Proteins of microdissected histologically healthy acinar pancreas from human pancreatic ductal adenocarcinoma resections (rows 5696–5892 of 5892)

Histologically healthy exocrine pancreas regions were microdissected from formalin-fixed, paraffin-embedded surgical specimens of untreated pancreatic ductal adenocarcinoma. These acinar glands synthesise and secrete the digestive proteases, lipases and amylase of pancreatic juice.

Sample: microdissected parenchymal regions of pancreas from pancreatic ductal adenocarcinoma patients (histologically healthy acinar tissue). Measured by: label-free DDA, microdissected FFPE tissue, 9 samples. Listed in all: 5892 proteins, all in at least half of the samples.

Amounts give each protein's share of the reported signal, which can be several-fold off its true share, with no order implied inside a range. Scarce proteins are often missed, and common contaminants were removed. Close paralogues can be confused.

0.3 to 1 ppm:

| gene name | protein name |
| --- | --- |
| A4GNT | Alpha-1,4-N-acetylglucosaminyltransferase |
| ABHD17C | Alpha/beta hydrolase domain-containing protein 17C |
| ACP3 | Prostatic acid phosphatase |
| ACTBL2 | Beta-actin-like protein 2 |
| ADHFE1 | Hydroxyacid-oxoacid transhydrogenase, mitochondrial |
| AMPH | Amphiphysin |
| ANK2 | Ankyrin-2 |
| AP5S1 | AP-5 complex subunit sigma-1 |
| APLP2 | Amyloid beta precursor like protein 2 |
| ARHGEF37 | Rho guanine nucleotide exchange factor 37 |
| ARID2 | AT-rich interactive domain-containing protein 2 |
| ARMC9 | LisH domain-containing protein ARMC9 |
| BAK1 | Bcl-2 homologous antagonist/killer |
| BLOC1S2 | Biogenesis of lysosome-related organelles complex 1 subunit 2 |
| BPIFA1 | BPI fold-containing family A member 1 |
| BRD3 | Bromodomain-containing protein 3 |
| C1GALT1 | Glycoprotein-N-acetylgalactosamine 3-beta-galactosyltransferase 1 |
| CASP10 | Caspase-10 |
| CASR | Extracellular calcium-sensing receptor |
| CHMP7 | Charged multivesicular body protein 7 |
| CLIC5 | Chloride intracellular channel protein 5 |
| CNTN1 | Contactin-1 |
| CRELD1 | Protein disulfide isomerase CRELD1 |
| CXCL14 | C-X-C motif chemokine 14 |
| CXCL17 | C-X-C motif chemokine 17 |
| CYP4F12 | Cytochrome P450 4F12 |
| DAPK1 | Death-associated protein kinase 1 |
| DDX52 | Probable ATP-dependent RNA helicase DDX52 |
| DENND2B | DENN domain-containing protein 2B |
| DGKQ | Diacylglycerol kinase theta |
| DHCR24 | Delta(24)-sterol reductase |
| DTX2 | Probable E3 ubiquitin-protein ligase DTX2 |
| EHBP1 | EH domain-binding protein 1 |
| ENTPD4 | Ectonucleoside triphosphate diphosphohydrolase 4 |
| EPHA2 | Ephrin type-A receptor 2 |
| EPSTI1 | Epithelial-stromal interaction protein 1 |
| F10 | Coagulation factor X |
| FAM168A | Protein FAM168A |
| FAM83B | Protein FAM83B |
| FOLR1 | Folate receptor alpha |
| GALNT10 | Polypeptide N-acetylgalactosaminyltransferase 10 |
| GFAP | Glial fibrillary acidic protein |
| GNB1L | Guanine nucleotide-binding protein subunit beta-like protein 1 |
| GRAMD4 | GRAM domain-containing protein 4 |
| GREM1 | Gremlin-1 |
| GUF1 | Translation factor GUF1, mitochondrial |
| GZMB | Granzyme B |
| H2BC12 | Histone H2B type 1-K |
| HCK | Tyrosine-protein kinase HCK |
| HMGN1 | Non-histone chromosomal protein HMG-14 |
| HPGD | 15-hydroxyprostaglandin dehydrogenase [NAD(+)] |
| HPR | Haptoglobin-related protein |
| HYCC1 | Hyccin |
| ICAM3 | Intercellular adhesion molecule 3 |
| ICMT | Protein-S-isoprenylcysteine O-methyltransferase |
| IGHV1-3 | Immunoglobulin heavy variable 1-3 |
| IL36G | Interleukin-36 gamma |
| INMT | Indolethylamine N-methyltransferase |
| INPP4A | Inositol polyphosphate-4-phosphatase type I A |
| JPH2 | Junctophilin-2 |
| KANK3 | KN motif and ankyrin repeat domain-containing protein 3 |
| KCTD8 | BTB/POZ domain-containing protein KCTD8 |
| LIMCH1 | LIM and calponin homology domains-containing protein 1 |
| LPXN | Leupaxin |
| LRRC32 | Transforming growth factor beta activator LRRC32 |
| LUC7L | Putative RNA-binding protein Luc7-like 1 |
| LYAR | Cell growth-regulating nucleolar protein |
| MAMDC2 | MAM domain-containing protein 2 |
| MAP1LC3A | Microtubule-associated protein 1 light chain 3 alpha |
| MECOM | Histone-lysine N-methyltransferase MECOM |
| MED12 | Mediator of RNA polymerase II transcription subunit 12 |
| MFSD6 | Major facilitator superfamily domain-containing protein 6 |
| MGAT5 | Alpha-1,6-mannosylglycoprotein 6-beta-N-acetylglucosaminyltransferase A |
| MORF4L2 | Mortality factor 4-like protein 2 |
| MSR1 | Macrophage scavenger receptor types I and II |
| MUC4 | Mucin-4 |
| NFIA | Nuclear factor 1 A-type |
| NINL | Ninein-like protein |
| NMRK1 | Nicotinamide riboside kinase 1 |
| NR3C1 | Glucocorticoid receptor |
| NUDT15 | Nucleotide triphosphate diphosphatase NUDT15 |
| OASL | 2'-5'-oligoadenylate synthase-like protein |
| OBSCN | Obscurin |
| OCC1 | Overexpressed in colon carcinoma 1 protein |
| OSBP2 | Oxysterol-binding protein 2 |
| OSBPL11 | Oxysterol-binding protein-related protein 11 |
| OSBPL1A | Oxysterol-binding protein-related protein 1 |
| PABPC4L | Polyadenylate-binding protein 4-like |
| PEX1 | Peroxisomal ATPase PEX1 |
| PHC3 | Polyhomeotic-like protein 3 |
| PHF8 | Histone lysine demethylase PHF8 |
| PHRF1 | PHD and RING finger domain-containing protein 1 |
| PIK3CD | Phosphatidylinositol 4,5-bisphosphate 3-kinase catalytic subunit delta isoform |
| POLD3 | DNA polymerase delta subunit 3 |
| PPFIBP2 | Liprin-beta-2 |
| PPP1R10 | Serine/threonine-protein phosphatase 1 regulatory subunit 10 |
| PRG4 | Proteoglycan 4 |
| PSMG3 | Proteasome assembly chaperone 3 |
| PTK2B | Protein-tyrosine kinase 2-beta |
| PTPRG | Receptor-type tyrosine-protein phosphatase gamma |
| PVR | Poliovirus receptor |
| RAB38 | Ras-related protein Rab-38 |
| RASEF | Ras and EF-hand domain-containing protein |
| RASSF2 | Ras association domain-containing protein 2 |
| RGL2 | Ral guanine nucleotide dissociation stimulator-like 2 |
| RGS10 | Regulator of G-protein signaling 10 |
| RPL36A | Large ribosomal subunit protein eL42 |
| RREB1 | Ras-responsive element-binding protein 1 |
| SCAF4 | SR-related and CTD-associated factor 4 |
| SCYL3 | Protein-associating with the carboxyl-terminal domain of ezrin |
| SDC2 | Syndecan-2 |
| SEL1L3 | Protein sel-1 homolog 3 |
| SERPINB10 | Serpin B10 |
| SETD1A | Histone-lysine N-methyltransferase SETD1A |
| SH2D3A | SH2 domain-containing protein 3A |
| SHKBP1 | SH3KBP1-binding protein 1 |
| SLC25A23 | Mitochondrial adenyl nucleotide antiporter SLC25A23 |
| SMDT1 | Essential MCU regulator, mitochondrial |
| SQLE | Squalene monooxygenase |
| ST6GAL1 | Beta-galactoside alpha-2,6-sialyltransferase 1 |
| STAP2 | Signal-transducing adaptor protein 2 |
| SULF2 | Extracellular sulfatase Sulf-2 |
| SYNC | Syncoilin |
| SYTL5 | Synaptotagmin-like protein 5 |
| TBC1D8 | TBC1 domain family member 8 |
| TIMM8B | Mitochondrial import inner membrane translocase subunit Tim8 B |
| TNK1 | Non-receptor tyrosine-protein kinase TNK1 |
| TOMM20 | Mitochondrial import receptor subunit TOM20 homolog |
| TOP2A | DNA topoisomerase 2-alpha |
| TPPP | Tubulin polymerization-promoting protein |
| TRAPPC12 | Trafficking protein particle complex subunit 12 |
| TSPAN6 | Tetraspanin-6 |
| TVP23C | Golgi apparatus membrane protein TVP23 homolog C |
| UGT8 | 2-hydroxyacylsphingosine 1-beta-galactosyltransferase |
| USP6NL | USP6 N-terminal-like protein |
| VASN | Vasorin |
| VNN1 | Pantetheinase |
| VSIG4 | V-set and immunoglobulin domain-containing protein 4 |
| VSIG8 | V-set and immunoglobulin domain-containing protein 8 |
| WDR75 | WD repeat-containing protein 75 |

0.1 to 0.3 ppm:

| gene | protein |
| --- | --- |
| ALPL | Alkaline phosphatase, tissue-nonspecific isozyme |
| ARHGAP30 | Rho GTPase-activating protein 30 |
| BACH1 | Transcription regulator protein BACH1 |
| CALHM5 | Calcium homeostasis modulator protein 5 |
| CAPNS2 | Calpain small subunit 2 |
| CRACD | Capping protein-inhibiting regulator of actin dynamics |
| CRYM | Ketimine reductase mu-crystallin |
| CSNK1G1 | Casein kinase I isoform gamma-1 |
| CTDSPL2 | CTD small phosphatase-like protein 2 |
| DPF2 | Zinc finger protein ubi-d4 |
| EP300 | Histone acetyltransferase p300 |
| FNBP4 | Formin-binding protein 4 |
| FSTL1 | Follistatin-related protein 1 |
| GSTM4 | Glutathione S-transferase Mu 4 |
| GZMH | Granzyme H |
| HECTD4 | Probable E3 ubiquitin-protein ligase HECTD4 |
| IMUP | Immortalization up-regulated protein |
| INHBC | Inhibin beta C chain |
| IRS1 | Insulin receptor substrate 1 |
| L1RE1 | LINE-1 retrotransposable element ORF1 protein |
| LRRC41 | Leucine-rich repeat-containing protein 41 |
| MIDEAS | Mitotic deacetylase-associated SANT domain protein |
| MMRN1 | Multimerin-1 |
| MXRA7 | Matrix-remodeling-associated protein 7 |
| NEDD9 | Enhancer of filamentation 1 |
| NOM1 | Nucleolar MIF4G domain-containing protein 1 |
| PGAM2 | Phosphoglycerate mutase 2 |
| PPP4R2 | Serine/threonine-protein phosphatase 4 regulatory subunit 2 |
| PRUNE2 | Protein prune homolog 2 |
| PTCD1 | Pentatricopeptide repeat-containing protein 1, mitochondrial |
| PTMS | Parathymosin |
| RBM33 | RNA-binding protein 33 |
| RPP25 | Ribonuclease P protein subunit p25 |
| SLC35C1 | GDP-fucose transporter 1 |
| SP110 | Sp110 nuclear body protein |
| SPECC1L | Cytospin-A |
| SPEN | Msx2-interacting protein |
| TDRD7 | Tudor domain-containing protein 7 |
| TEX2 | Testis-expressed protein 2 |
| TRIO | Triple functional domain protein |
| UTP6 | U3 small nucleolar RNA-associated protein 6 homolog |

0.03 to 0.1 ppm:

| gene name | description |
| --- | --- |
| CSTF2T | Cleavage stimulation factor subunit 2 tau variant |
| CYTH1 | Cytohesin-1 |
| FMC1 | Protein FMC1 homolog |
| IVL | Involucrin |
| LIMS2 | LIM and senescent cell antigen-like-containing domain protein 2 |
| PLEKHA4 | Pleckstrin homology domain-containing family A member 4 |
| PPHLN1 | Periphilin-1 |
| PPP2R2B | Serine/threonine-protein phosphatase 2A 55 kDa regulatory subunit B beta isoform |
| SMPDL3A | Cyclic GMP-AMP phosphodiesterase SMPDL3A |
| ZC3HAV1L | Zinc finger CCCH-type antiviral protein 1-like |
| ZNF384 | Zinc finger protein 384 |

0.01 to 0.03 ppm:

| gene name | description |
| --- | --- |
| APOBEC3C | DNA dC->dU-editing enzyme APOBEC-3C |
| CIR1 | Corepressor interacting with RBPJ 1 |
| PRRC2B | Protein PRRC2B |
| SLFN13 | Schlafen family member 13 |
| SPAST | Spastin |